## CTHT_0031730 (Enoyl reductase (ER) domain-containing protein) in Chaetomium thermophilum

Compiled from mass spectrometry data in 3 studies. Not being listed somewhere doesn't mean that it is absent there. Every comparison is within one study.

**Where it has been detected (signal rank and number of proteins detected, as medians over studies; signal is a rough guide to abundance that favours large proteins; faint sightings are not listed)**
• cultured cells	#2100 of 5000 (1 study)
• mycelium	#2300 of 3700 (1 study)

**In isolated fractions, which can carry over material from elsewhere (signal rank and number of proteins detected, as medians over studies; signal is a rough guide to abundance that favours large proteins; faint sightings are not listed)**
• cultured cells, high-molecular-weight SEC fractions	#580 of 3000 (1 study)